# Mus musculus Igkv13-85 – Immunoglobulin kappa chain variable 13-85 [A0A075B666]

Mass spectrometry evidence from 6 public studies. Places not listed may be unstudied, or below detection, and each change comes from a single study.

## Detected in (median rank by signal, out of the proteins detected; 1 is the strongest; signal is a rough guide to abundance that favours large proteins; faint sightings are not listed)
blood plasma  no. 180 of 700 (4 studies, 160 to 370)
bloodstream-form parasites (Trypanosoma brucei brucei with Mus musculus)  no. 2800 of 5300 (1 study)

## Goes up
high-fat diet vs regular chow diet, 6 months [aorta of Ldlr-deficient mice]: 19x (n=4)
12 days after Trypanosoma brucei brucei infection vs before infection, in control Black mice [blood plasma of C57BL/6 (Black) mice]: 12x (n=3)